Title: EPRS1 – Glutamyl-prolyl-tRNA synthetase 1 in Equus caballus [A0A3Q2LSB2]

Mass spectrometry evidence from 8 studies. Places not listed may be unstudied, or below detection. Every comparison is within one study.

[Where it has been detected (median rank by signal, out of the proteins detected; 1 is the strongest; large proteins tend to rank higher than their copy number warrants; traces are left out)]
• myofibroblasts | #96 of 3200 (1 study)
• yolk sac fluid | #280 of 660 (1 study)
• right atrium | #680 of 3000 (1 study)
• dental pulp | #390 of 880 (1 study)
• left ventricle | #730 of 2700 (1 study)
• left atrium | #770 of 2800 (2 studies, 690 to 860)
• articular cartilage | #1000 of 3000 (1 study)
• endometrium | #1100 of 2000 (1 study)
• deep digital flexor tendon | #1700 of 3900 (1 study)
• superficial digital flexor tendon | #1800 of 4600 (1 study)
• common digital extensor tendon | #1700 of 3800 (1 study)